# Rattus norvegicus Fgfr1, Fibroblast growth factor receptor 1

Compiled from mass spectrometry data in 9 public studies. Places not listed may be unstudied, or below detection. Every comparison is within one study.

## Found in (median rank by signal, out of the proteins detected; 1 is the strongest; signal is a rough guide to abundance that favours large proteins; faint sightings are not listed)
  spinal cord: no. 3400 of 6000 (2 studies, 2800 to 4000)
  neurointermediate lobe of pituitary: no. 3900 of 7400 (2 studies, 3700 to 4000)
  frontal cortex: no. 3700 of 6700 (1 study)
  hippocampus: no. 4300 of 6700 (2 studies, 2700 to 5800)

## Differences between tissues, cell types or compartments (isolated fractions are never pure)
  Rattus norvegicus brain | synaptic vesicle fraction vs synaptosome fraction | 11× higher (n=3)
  femoral bone tissue of rats | defect callus with scaffold vs contralateral bone, non-diabetic rats, 21 days | 2.2× lower (n=4)